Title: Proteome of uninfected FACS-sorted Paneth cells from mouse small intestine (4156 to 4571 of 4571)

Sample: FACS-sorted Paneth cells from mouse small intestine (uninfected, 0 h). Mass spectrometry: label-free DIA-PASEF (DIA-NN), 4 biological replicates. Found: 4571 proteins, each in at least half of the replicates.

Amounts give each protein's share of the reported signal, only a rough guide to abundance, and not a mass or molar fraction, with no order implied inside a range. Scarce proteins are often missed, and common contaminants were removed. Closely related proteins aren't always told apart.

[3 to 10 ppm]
Abat; Abcc3; Abcc4; Abcd1; Abcg2; Acsl4; Acsm3; Afg2b; Agap3; Agrn; Aldh3b1; Alox5; Anapc2; Anapc7; Ano9; Anpep; Antkmt; Anxa3; Apba3.
Aplp2; App; Arhgef12; Arhgef18; Arhgef2; Arhgef40; Arl5b; Arl6ip6; Atg2a; Atp6ap1; Atp9b; Atpaf2; B3glct; Baz1a; Bcas3; Bcl2l1; Bfar; Blnk; Brap.
Brd7; Brd8; Btbd9; C2cd2; Cactin; Cbr3; Ccdc97; Ccn1; Cd63; Cd82; Cdca7; Cdk7; Cep43; Ces1d; Ces1f; Champ1; Chuk; Ciao3; Cir1.
Clasp2; Clcn4; Clcn7; Clec2d; Coq8b; Cpeb4; Cryzl2; Cttnbp2nl; Cyld; Cyp2j6; Cyth2; Daglb; Dalrd3; Ddx10; Ddx28; Ddx51; Dgka; Dhodh; Dicer1.
Dmac2l; Dmxl1; Dnaaf5; Dnajc16; Dock11; Dop1b; Dpy19l1; Dyrk1a; Ecd; Ece1; Echdc2; Egfr; Ehmt2; Elf1; Elf3; Eogt; Ep400; Ephb4; Eral1.
Erbb2; Ermp1; Exoc6b; Fads1; Fam135a; Fam185a; Fam210b; Fam83f; Far1; Fars2; Fbxl20; Fbxo30; Fgd4; Fhl1; Fig4; Flot2; Foxred1; Fpgs; Frmd8.
Fyttd1; Gatb; Gde1; Gk; Glce; Gle1; Glipr2; Glt8d1; Gmeb2; Gnpat; Gpat4; Gps2; Grk6; Gsta1; Gtpbp2; Gtpbp3; Gxylt1; H2-Ab1; H2-T3.
H6pd; Hax1; Hdhd5; Heatr5a; Heatr6; Hebp1; Heph; Herc2; Hmgcr; Hnf4g; Hpgds; Hsdl2; Icmt; Ifngr1; Igtp; Ikbkg; Insr; Ipo11; Ipo8.
Irag2; Isca1; Itm2c; Itprid2; Jak1; Kank1; Kat8; Kcnq1; Kctd10; Kdm3b; Kif15; Kif4; Kifc1; L1cam; Lama5; Ldlr; Letmd1; Lias; Llgl1.
Lonp2; Lpin2; Lrch1; Lrrc41; Lrrc66; Madd; Maged1; Mak16; Map2k6; Map3k7; Map4k5; Mapk8; Mars2; Marveld2; Med4; Mfsd9; Miga2; Mlh1; Mlkl.
Mospd2; Mpv17; Mrpl10; Mrpl16; Mrpl35; Mrpl42; Mtif3; Mtmr2; Mtpap; Myo19; Nacc1; Nagpa; Nat8; Nbea; Nbr1; Ncoa2; Ncoa3; Ncstn; Ndc1.
Ndufa11; Ndufaf5; Nek7; Ngef; Nlrp6; Nme4; Noa1; Nop9; Noxo1; Nsun4; Nubpl; Nudt19; Oma1; Optn; Osbpl6; P10404 (MLV-related proviral Env polyprotein); Pals1; Pam; Pan2.
Pank2; Parp14; Patj; Pcnt; Pdf; Pdpr; Pex10; Pex11g; Pex12; Pex26; Pex6; Pgap4; Pgs1; Pi4k2a; Pik3c2a; Pipox; Pir; Pkp4; Pla2g6.
Plch1; Plek2; Plekha2; Plekhg3; Plk1; Plod3; Plscr1; Pnpla8; Pofut1; Pogz; Polr1a; Polr1f; Polr3b; Ppl; Ppox; Ppp1r37; Pptc7; Prkcz; Prkd2.
Prom1; Prrc2b; Pstk; Ptcd2; Ptpn3; Ptpra; Ptprf; Ptrh1; Pxylp1; Pyroxd1; Q8VE95 (UPF0598 protein C8orf82 homolog); Q91Z58 (Uncharacterized protein C6orf132 homolog); R3hdm4; Rab19; Rab32; Raf1; Rap2c; Rassf7; Rbm12b2.
Rbm45; Rgn; Riok1; Riok2; Rnf128; Rnf14; Rnf5; Rph3al; Rpp38; Rps6ka4; Rps6kb2; Rpusd4; Rras; Rreb1; Rtkn; Scml4; Sema3b; Sema4b; Senp1.
Serpinb5; Setd1a; Sh2d7; Sh3bp4; Sirt1; Sirt4; Skap2; Slc12a6; Slc25a25; Slc25a28; Slc25a36; Slc25a40; Slc25a42; Slc29a1; Slc35f5; Slc6a9; Smarcad1; Smg1; Smg6.
Smim24; Smyd2; Snx17; Sp2; Specc1; Spg21; Spint1; Sptlc2; St14; Stap2; Steap3; Stk16; Sun2; Tacc2; Tanc1; Tax1bp1; Tbc1d10b; Tbce; Tdg.
Tdp2; Tead1; Tefm; Tex10; Tgfbr1; Thap11; Tmem120a; Tmem126b; Tmem131; Tmem161a; Tmem161b; Tmem168; Tmem176b; Tmem201; Tmem222; Tmem30a; Tmem63b; Tmub2; Tnip1.
Tnk1; Tnk2; Tomm40; Tor1a; Tor2a; Tor3a; Tppp3; Tprn; Trim26; Trip13; Trrap; Tubgcp2; Tut1; Txndc15; Uck1; Uhrf1; Uhrf2; Unk; Urb1.
Usp34; Usp43; Utp25; Uxs1; Vars2; Vps37b; Vps41; Wac; Wdhd1; Wdr45; Xxylt1; Zcchc7; Zfp91; Zfyve21; Zfyve27; Zmiz1; Zmym2; Znf687; Zswim8.

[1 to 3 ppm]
Abt1; Cdc42ep1; Cdc42ep5; Chtf18; Ddr1; Gpr39; Guf1; Klf13; Kmt5a; Lipt1; Mrm1; Mterf4; Rmnd1; Sirt7; Tmc5; Tp53bp2; Ubap1.